== Sus scrofa C8G (Complement C8 gamma chain) [A0A287AFQ4] ==

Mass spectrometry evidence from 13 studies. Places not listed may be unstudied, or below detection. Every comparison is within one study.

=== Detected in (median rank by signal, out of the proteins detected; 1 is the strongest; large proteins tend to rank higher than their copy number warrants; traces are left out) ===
- blood plasma; rank 57 of 1000 (1 study)
- blood serum; rank 100 of 320 (1 study)
- breast; rank 500 of 2200 (1 study)
- cerebrospinal fluid; rank 300 of 740 (1 study)
- lung; rank 1200 of 6100 (1 study)
- artery; rank 800 of 2100 (1 study)
- small intestine submucosa; rank 900 of 1300 (1 study)
- lung; rank 1900 of 4600 (1 study)
- pituitary gland; rank 2400 of 6400 (1 study)
- lung upper lobe; rank 1700 of 2900 (1 study)
- right atrium; rank 2400 of 5200 (1 study)
- pancreas; rank 3100 of 6900 (1 study)
- right ventricle; rank 3100 of 5000 (1 study)
- left atrium; rank 3200 of 5200 (1 study)
- left ventricle; rank 3300 of 5000 (1 study)
- longissimus dorsi muscle; rank 3500 of 5100 (1 study)

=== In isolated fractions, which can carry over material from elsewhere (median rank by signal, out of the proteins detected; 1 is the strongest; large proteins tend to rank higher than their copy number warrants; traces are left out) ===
- blood plasma, depleted of abundant proteins; rank 100 of 1100 (1 study)

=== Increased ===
- longissimus dorsi muscle of large-body Lijiang pigs | 6 months vs 0 months old, large-body Lijiang pigs | 4.2× (n=3)
- longissimus dorsi muscle of small-body Lijiang pigs | 6 months vs 0 months old, small-body Lijiang pigs | 1.8× (n=3)

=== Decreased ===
- blood plasma of female Yorkshire pigs depleted of abundant proteins, 36 h into the experiment | abdominal sepsis with early APRV vs sham laparotomy | 2.4× (n=4)